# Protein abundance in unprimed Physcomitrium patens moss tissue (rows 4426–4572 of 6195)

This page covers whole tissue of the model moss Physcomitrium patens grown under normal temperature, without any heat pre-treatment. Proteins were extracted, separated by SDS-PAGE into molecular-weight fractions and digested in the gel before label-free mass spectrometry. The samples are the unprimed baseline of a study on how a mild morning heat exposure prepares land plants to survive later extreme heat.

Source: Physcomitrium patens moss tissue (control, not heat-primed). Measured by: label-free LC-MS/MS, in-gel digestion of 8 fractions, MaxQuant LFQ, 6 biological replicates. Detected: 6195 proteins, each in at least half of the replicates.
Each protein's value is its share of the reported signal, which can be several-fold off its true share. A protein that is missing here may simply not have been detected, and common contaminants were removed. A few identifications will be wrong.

| Rank | Gene name | Accession | Protein name | Matched species | Share (ppm) |
| --- | --- | --- | --- | --- | --- |
| 4426 | PHYPADRAFT_169853 | A9TFZ0 | Phosphatidic acid phosphatase type 2/haloperoxidase domain-containing protein | Physcomitrium patens | 3.1 |
| 4427 | PHYPADRAFT_168889 | A9TA92 | Predicted protein | Physcomitrella patens | 3.1 |
| 4428 | PHYPADRAFT_183678 | A9SDC7 | Uncharacterized protein | Physcomitrium patens | 3.1 |
| 4429 | PHYPADRAFT_122877 | A9S254 | Predicted protein | Physcomitrella patens | 3.1 |
| 4430 | PHYPADRAFT_153108 | A9TZL6 | Predicted protein | Physcomitrella patens | 3.1 |
| 4431 | PHYPADRAFT_110047 | A9SPE3 | Major facilitator superfamily (MFS) profile domain-containing protein | Physcomitrium patens | 3.1 |
| 4432 | PHYPADRAFT_88416 | A9T5P3 | Predicted protein | Physcomitrella patens | 3.1 |
| 4433 | PHYPADRAFT_31862 | A9TYC1 | Ferrochelatase | Physcomitrella patens | 3.1 |
| 4434 | PHYPADRAFT_69880 | A9RS91 | Predicted protein | Physcomitrella patens | 3.1 |
| 4435 | PHYPADRAFT_110277 | A9TA54 | Glucose-6-phosphate 1-dehydrogenase | Physcomitrium patens | 3.1 |
| 4436 | PHYPADRAFT_185649 | A9SJG1 | NEDD8-activating enzyme E1 regulatory subunit | Physcomitrium patens | 3.1 |
| 4437 | PHYPADRAFT_55177 | A9RFP2 | Electron transfer flavoprotein-ubiquinone oxidoreductase, mitochondrial | Physcomitrella patens | 3.1 |
| 4438 | PHYPADRAFT_96661 | A9TSS3 | Predicted protein | Physcomitrella patens | 3.1 |
| 4439 | PHYPADRAFT_209656 | A9S877 | Predicted protein | Physcomitrella patens | 3.1 |
| 4440 | ppabci14 | A9SBN5 | ATP-binding cassette transporter, subfamily I, member 14, ABC component protein PpABCI14 | Physcomitrella patens | 3.1 |
| 4441 | PHYPADRAFT_197634 | A9TRZ3 | Predicted protein | Physcomitrella patens | 3.1 |
| 4442 | PHYPADRAFT_98215 | A9TWI1 | Predicted protein | Physcomitrella patens | 3.1 |
| 4443 | PHYPADRAFT_66696 | A9RIT8 | Predicted protein | Physcomitrella patens | 3.1 |
| 4444 | PHYPADRAFT_162806 | A9S4L2 | AMMECR1 domain-containing protein | Physcomitrium patens | 3.1 |
| 4445 | PHYPADRAFT_113440 | A9RG23 | Uncharacterized protein | Physcomitrella patens | 3.1 |
| 4446 | PHYPADRAFT_116804 | A9RMT5 | Predicted protein | Physcomitrella patens | 3.1 |
| 4447 | PHYPADRAFT_105006 | A9RQW8 | Cytochrome b5 heme-binding domain-containing protein | Physcomitrium patens | 3.1 |
| 4448 | PHYPADRAFT_107060 | A9SVB0 | Serine aminopeptidase S33 domain-containing protein | Physcomitrium patens | 3.1 |
| 4449 | PHYPADRAFT_195496 | A9TJ02 | Predicted protein | Physcomitrella patens | 3.1 |
| 4450 | PHYPADRAFT_133389 | A9SPS3 | Predicted protein | Physcomitrella patens | 3.1 |
| 4451 | PHYPADRAFT_153302 | A9TZY8 | Predicted protein | Physcomitrella patens | 3.1 |
| 4452 | PHYPADRAFT_187264 | A9SQ25 | Serine/threonine-protein phosphatase | Physcomitrella patens | 3.1 |
| 4453 | PHYPADRAFT_163408 | A9S857 | Predicted protein | Physcomitrella patens | 3.1 |
| 4454 | PHYPADRAFT_104698 | A9RJH8 | Predicted protein | Physcomitrella patens | 3.1 |
| 4455 | PHYPADRAFT_166855 | A9SVX1 | Predicted protein | Physcomitrella patens | 3.1 |
| 4456 | CBL03 | A9SRH3 | Calcineurin B-like protein 03 | Physcomitrium patens | 3.1 |
| 4457 | PHYPADRAFT_217233 | A9SYU5 | Uncharacterized protein | Physcomitrium patens | 3.1 |
| 4458 | PHYPADRAFT_188592 | A9SUP2 | ATP-dependent DNA helicase 2 subunit KU80 | Physcomitrella patens | 3.1 |
| 4459 | PHYPADRAFT_216841 | A9SXV2 | Predicted protein | Physcomitrella patens | 3.1 |
| 4460 | PHYPADRAFT_122720 | A9S1D7 | Predicted protein | Physcomitrella patens | 3 |
| 4461 | PHYPADRAFT_12801 | A9S6P9 | Predicted protein | Physcomitrella patens | 3 |
| 4462 | PHYPADRAFT_162943 | A9S5F1 | Predicted protein | Physcomitrella patens | 3 |
| 4463 | PHYPADRAFT_170744 | A9TLG7 | Uncharacterized protein | Physcomitrium patens | 3 |
| 4464 | PHYPADRAFT_170719 | A9TLD3 | Predicted protein | Physcomitrella patens | 3 |
| 4465 | PHYPADRAFT_167841 | A9T3E3 | Predicted protein | Physcomitrella patens | 3 |
| 4466 | PHYPADRAFT_143253 | A9TBT9 | Predicted protein | Physcomitrella patens | 3 |
| 4467 | PHYPADRAFT_155865 | A9U436 | Predicted protein | Physcomitrium patens | 3 |
| 4468 | PHYPADRAFT_90210 | A9TAG2 | Predicted protein | Physcomitrella patens | 3 |
| 4469 | PHYPADRAFT_175117 | A9RHZ4 | Predicted protein | Physcomitrella patens | 3 |
| 4470 | PHYPADRAFT_197569 | A9TRQ7 | Predicted protein | Physcomitrella patens | 3 |
| 4471 | PHYPADRAFT_150053 | A9TSX0 | Predicted protein | Physcomitrella patens | 3 |
| 4472 | ARP1502 | A9RS68 | Actin-related protein ARP9 | Physcomitrella patens | 3 |
| 4473 | lrrp | Q4A3U8 | Leucine-rich repeat protein | Physcomitrium patens | 3 |
| 4474 | PHYPADRAFT_121066 | A9RXX5 | Predicted protein | Physcomitrella patens | 3 |
| 4475 | PHYPADRAFT_168337 | A9T6F5 | Uncharacterized protein | Physcomitrella patens | 3 |
| 4476 | PHYPADRAFT_167539 | A9T1G2 | MBD domain-containing protein | Physcomitrium patens | 3 |
| 4477 | PHYPADRAFT_170576 | A9TKD5 | Predicted protein | Physcomitrella patens | 3 |
| 4478 | PHYPADRAFT_138600 | A9T0Z1 | Predicted protein | Physcomitrella patens | 3 |
| 4479 | PHYPADRAFT_131217 | A9SK75 | Predicted protein | Physcomitrella patens | 3 |
| 4480 | PHYPADRAFT_125455 | A9S7H7 | Predicted protein | Physcomitrella patens | 3 |
| 4481 | PHYPADRAFT_168145 | A9T5C7 | Predicted protein | Physcomitrella patens | 3 |
| 4482 | MSCL2 | A9SDD7 | MscS-Like mechanosensitive ion channel MSCL2 | Physcomitrella patens | 3 |
| 4483 | PHYPADRAFT_152848 | A9TZ00 | Predicted protein | Physcomitrella patens | 3 |
| 4484 | PHYPADRAFT_171121 | A9TNY1 | Predicted protein | Physcomitrella patens | 3 |
| 4485 | PHYPADRAFT_217261 | A9SYW8 | Predicted protein | Physcomitrella patens | 3 |
| 4486 | PHYPADRAFT_77922 | A9SDJ9 | Predicted protein | Physcomitrella patens | 3 |
| 4487 | PHYPADRAFT_172934 | A9U003 | Nucleolar protein 16 | Physcomitrium patens | 3 |
| 4488 | PHYPADRAFT_168958 | A9TAM8 | Predicted protein | Physcomitrella patens | 3 |
| 4489 | PHYPADRAFT_182513 | A9S9B3 | Predicted protein | Physcomitrella patens | 2.9 |
| 4490 | PHYPADRAFT_206932 | A9RYR1 | Predicted protein | Physcomitrella patens | 2.9 |
| 4491 | PHYPADRAFT_124591 | A9S5N8 | Predicted protein | Physcomitrella patens | 2.9 |
| 4492 | PHYPADRAFT_21288 | A9RJR2 | Predicted protein | Physcomitrella patens | 2.9 |
| 4493 | PHYPADRAFT_45420 | A9T8J0 | Predicted protein | Physcomitrella patens | 2.9 |
| 4494 | PHYPADRAFT_112962 | A9RET9 | Predicted protein | Physcomitrella patens | 2.9 |
| 4495 | PHYPADRAFT_143138 | A9TBI5 | Predicted protein | Physcomitrella patens | 2.9 |
| 4496 | PHYPADRAFT_55046 | A9RDQ2 | Alpha-soluble NSF attachment protein | Physcomitrium patens | 2.9 |
| 4497 | PHYPADRAFT_63897 | A9RBH2 | Uncharacterized protein | Physcomitrella patens | 2.9 |
| 4498 | PHYPADRAFT_125437 | A9S7S1 | Predicted protein | Physcomitrella patens | 2.9 |
| 4499 | PHYPADRAFT_199029 | A9TWQ2 | SHSP domain-containing protein | Physcomitrium patens | 2.9 |
| 4500 | PHYPADRAFT_215437 | A9SSY2 | Predicted protein | Physcomitrella patens | 2.9 |
| 4501 | PHYPADRAFT_145628 | A9THC0 | Predicted protein | Physcomitrella patens | 2.9 |
| 4502 | PHYPADRAFT_30506 | A9U0Y8 | Predicted protein | Physcomitrella patens | 2.9 |
| 4503 | PHYPADRAFT_92858 | A9THK5 | Predicted protein | Physcomitrella patens | 2.9 |
| 4504 | PHYPADRAFT_89004 | A9T782 | Predicted protein | Physcomitrella patens | 2.9 |
| 4505 | PHYPADRAFT_198015 | A9TT57 | serine C-palmitoyltransferase | Physcomitrium patens | 2.9 |
| 4506 | PHYPADRAFT_168434 | A9T731 | Predicted protein | Physcomitrella patens | 2.9 |
| 4507 | PHYPADRAFT_44054 | A9TJT7 | Predicted protein | Physcomitrella patens | 2.9 |
| 4508 | PHYPADRAFT_147248 | A9TLD7 | Predicted protein | Physcomitrella patens | 2.9 |
| 4509 | MEMB1A2 | A9RIA8 | Membrin | Physcomitrium patens | 2.9 |
| 4510 | PHYPADRAFT_184909 | A9SH34 | Predicted protein | Physcomitrella patens | 2.9 |
| 4511 | PHYPADRAFT_186629 | A9SMZ4 | AAA+ ATPase domain-containing protein | Physcomitrium patens | 2.9 |
| 4512 | PHYPADRAFT_163844 | A9SAN2 | Predicted protein | Physcomitrella patens | 2.9 |
| 4513 | PHYPADRAFT_224154 | A9TPB8 | thermospermine synthase | Physcomitrium patens | 2.9 |
| 4514 | PHYPADRAFT_198674 | A9TVJ1 | Predicted protein | Physcomitrella patens | 2.9 |
| 4515 | PHYPADRAFT_159966 | A9RME9 | Uncharacterized protein | Physcomitrium patens | 2.9 |
| 4516 | PHYPADRAFT_141088 | A9T6N9 | Predicted protein | Physcomitrella patens | 2.9 |
| 4517 | PHYPADRAFT_195400 | A9TIK1 | Protein farnesyltransferase/geranylgeranyltransferase type-1 subunit alpha | Physcomitrium patens | 2.9 |
| 4518 | PHYPADRAFT_107988 | A9TEG0 | Predicted protein | Physcomitrella patens | 2.9 |
| 4519 | PHYPADRAFT_212017 | A9SG98 | NTF2 domain-containing protein | Physcomitrium patens | 2.9 |
| 4520 | PHYPADRAFT_135516 | A9SUI4 | Predicted protein | Physcomitrella patens | 2.9 |
| 4521 | PHYPADRAFT_50380 | A9RFT8 | Uncharacterized protein | Physcomitrella patens | 2.9 |
| 4522 | PHYPADRAFT_137034 | A9SXS8 | Predicted protein | Physcomitrella patens | 2.9 |
| 4523 | PHYPADRAFT_118356 | A9RRX8 | Predicted protein | Physcomitrella patens | 2.9 |
| 4524 | PHYPADRAFT_176001 | A9RKY9 | Predicted protein | Physcomitrella patens | 2.9 |
| 4525 | PHYPADRAFT_213295 | A9SKI5 | Predicted protein | Physcomitrella patens | 2.9 |
| 4526 | ppk1 | Q2MEV6 | Polyphosphate kinase | Physcomitrium patens | 2.9 |
| 4527 | PHYPADRAFT_129731 | A9SGZ6 | Predicted protein | Physcomitrella patens | 2.8 |
| 4528 | PHYPADRAFT_132710 | A9SNR7 | Predicted protein | Physcomitrella patens | 2.8 |
| 4529 | PHYPADRAFT_47158 | A9SWQ9 | Predicted protein | Physcomitrella patens | 2.8 |
| 4530 | PHYPADRAFT_151482 | A9TVP6 | Predicted protein | Physcomitrella patens | 2.8 |
| 4531 | PHYPADRAFT_170201 | A9TI28 | N-acylneuraminate-9-phosphatase | Physcomitrium patens | 2.8 |
| 4532 | PHYPADRAFT_111057 | A9RBY8 | Uncharacterized protein | Physcomitrella patens | 2.8 |
| 4533 | PHYPADRAFT_168656 | A9T8K7 | Uncharacterized protein | Physcomitrium patens | 2.8 |
| 4534 | PHYPADRAFT_149030 | A9TQG8 | Predicted protein | Physcomitrella patens | 2.8 |
| 4535 | PHYPADRAFT_203424 | A9RKL4 | Aminotransferase class I/classII large domain-containing protein | Physcomitrium patens | 2.8 |
| 4536 | PHYPADRAFT_92982 | A9THX5 | T-complex protein 1 subunit delta | Physcomitrella patens | 2.8 |
| 4537 | PHYPADRAFT_117758 | A9RQ01 | Predicted protein | Physcomitrella patens | 2.8 |
| 4538 | PHYPADRAFT_60782 | A9TPP5 | Predicted protein | Physcomitrella patens | 2.8 |
| 4539 | PHYPADRAFT_162963 | A9S5I6 | AAA+ ATPase domain-containing protein | Physcomitrium patens | 2.8 |
| 4540 | ppabcc10 | A9U0H3 | ATP-binding cassette transporter, subfamily C, member 10, group MRP protein PpABCC10 | Physcomitrella patens | 2.8 |
| 4541 | PHYPADRAFT_164229 | A9SCW6 | Uncharacterized protein | Physcomitrium patens | 2.8 |
| 4542 | PHYPADRAFT_179182 | A9RXL9 | UspA domain-containing protein | Physcomitrium patens | 2.8 |
| 4543 | PHYPADRAFT_125027 | A9S6S6 | Predicted protein | Physcomitrella patens | 2.8 |
| 4544 | PHYPADRAFT_172894 | A9TZS6 | Predicted protein | Physcomitrella patens | 2.8 |
| 4545 | PHYPADRAFT_59175 | A9T1D8 | Predicted protein | Physcomitrella patens | 2.8 |
| 4546 | PHYPADRAFT_211664 | A9SF48 | Hexosyltransferase | Physcomitrium patens | 2.8 |
| 4547 | PHYPADRAFT_66391 | A9RHR3 | Uncharacterized protein | Physcomitrium patens | 2.8 |
| 4548 | PHYPADRAFT_169092 | A9TB97 | PDZ domain-containing protein | Physcomitrium patens | 2.8 |
| 4549 | PHYPADRAFT_216379 | A9SWD1 | Transmembrane 9 superfamily member | Physcomitrium patens | 2.8 |
| 4550 | PHYPADRAFT_173069 | A9U0U8 | Uncharacterized protein | Physcomitrium patens | 2.8 |
| 4551 | PHYPADRAFT_24664 | A9RXZ8 | Predicted protein | Physcomitrella patens | 2.8 |
| 4552 | PHYPADRAFT_62234 | A9RFF4 | Beta-carotene isomerase D27-like C-terminal domain-containing protein | Physcomitrium patens | 2.8 |
| 4553 | PHYPADRAFT_165786 | A9SN03 | Predicted protein | Physcomitrella patens | 2.8 |
| 4554 | PHYPADRAFT_171598 | A9TRZ2 | U3 small nucleolar RNA-associated protein 13 C-terminal domain-containing protein | Physcomitrium patens | 2.8 |
| 4555 | PHYPADRAFT_22197 | A9RUW4 | Uncharacterized protein | Physcomitrella patens | 2.8 |
| 4556 | PHYPADRAFT_187613 | A9SRD3 | Predicted protein | Physcomitrella patens | 2.8 |
| 4557 | PHYPADRAFT_175374 | A9RJ36 | Predicted protein | Physcomitrella patens | 2.8 |
| 4558 | PHYPADRAFT_147581 | A9TM37 | Predicted protein | Physcomitrella patens | 2.8 |
| 4559 | PHYPADRAFT_215631 | A9STM1 | Phosphatase PP2A regulatory subunit A/Splicing factor 3B subunit 1-like HEAT repeat domain-containing protein | Physcomitrium patens | 2.8 |
| 4560 | PHYPADRAFT_232764 | A9SXE8 | Predicted protein | Physcomitrella patens | 2.8 |
| 4561 | PHYPADRAFT_174001 | A9RCG0 | Predicted protein | Physcomitrella patens | 2.8 |
| 4562 | PHYPADRAFT_52282 | A9TJY3 | Predicted protein | Physcomitrella patens | 2.8 |
| 4563 | PHYPADRAFT_115880 | A9RKB3 | Predicted protein | Physcomitrella patens | 2.8 |
| 4564 | PHYPADRAFT_184761 | A9SGN3 | Predicted protein | Physcomitrella patens | 2.8 |
| 4565 | ppabcd1 | A9S7J2 | ATP-binding cassette transporter, subfamily D, member 1, group PMP protein PpABCD1 | Physcomitrella patens | 2.8 |
| 4566 | PHYPADRAFT_119381 | A9RU61 | Uncharacterized protein | Physcomitrella patens | 2.8 |
| 4567 | PHYPADRAFT_163296 | A9S7L7 | PP2A regulatory subunit TAP46 | Physcomitrium patens | 2.8 |
| 4568 | PHYPADRAFT_152159 | A9TX35 | Predicted protein | Physcomitrella patens | 2.7 |
| 4569 | PHYPADRAFT_137765 | A9SZ61 | Predicted protein | Physcomitrella patens | 2.7 |
| 4570 | PHYPADRAFT_36552 | A9TX16 | Predicted protein | Physcomitrella patens | 2.7 |
| 4571 | PHYPADRAFT_167402 | A9T051 | ABM domain-containing protein | Physcomitrium patens | 2.7 |
| 4572 | PHYPADRAFT_162811 | A9S4L7 | Uncharacterized protein | Physcomitrium patens | 2.7 |